Rattus norvegicus Kit Mast/stem cell growth factor receptor

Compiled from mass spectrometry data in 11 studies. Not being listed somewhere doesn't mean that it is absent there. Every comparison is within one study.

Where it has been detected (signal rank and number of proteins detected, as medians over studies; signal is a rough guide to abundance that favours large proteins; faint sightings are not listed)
hippocampus  no. 1200 of 5600 (5 studies, 510 to 3000)
INS-1E cells  no. 2100 of 10000 (1 study)
heart primordium  no. 3000 of 7200 (1 study)
cortical neurons  no. 2500 of 4700 (1 study)
cerebellum molecular layer  no. 3400 of 5100 (1 study)

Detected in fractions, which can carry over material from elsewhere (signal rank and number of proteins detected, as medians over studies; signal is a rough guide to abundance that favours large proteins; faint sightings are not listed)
hippocampus, synaptoneurosomes  no. 570 of 3800 (1 study)
INS-1E cells, membranes  no. 1500 of 9300 (1 study)
INS-1E cells, nucleus  no. 2200 of 9300 (1 study)

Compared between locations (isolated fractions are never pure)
synaptic vesicle fraction vs synaptosome fraction — Rattus norvegicus brain — 3.3x lower (n=3)